Title: Bos taurus COG6 (Conserved oligomeric Golgi complex subunit 6)

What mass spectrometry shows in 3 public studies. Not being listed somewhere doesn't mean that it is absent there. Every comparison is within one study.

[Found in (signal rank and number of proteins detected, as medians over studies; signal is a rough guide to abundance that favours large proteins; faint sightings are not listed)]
* granulosa cells  no. 2000 of 4100 (1 study)
* anterior pituitary  no. 2300 of 3800 (1 study)
* myoblasts  no. 3300 of 4800 (1 study)